SLC6A19 (Solute carrier family 6 member 19), Sus scrofa [A0A5G2QRJ4]

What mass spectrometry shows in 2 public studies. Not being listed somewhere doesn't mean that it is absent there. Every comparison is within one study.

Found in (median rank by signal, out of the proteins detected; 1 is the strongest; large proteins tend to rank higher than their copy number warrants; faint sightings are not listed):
jejunum | #520 of 3500 (1 study)
ileum | #1000 of 3300 (1 study)
duodenum | #1400 of 3500 (1 study)
kidney | #1600 of 3300 (1 study)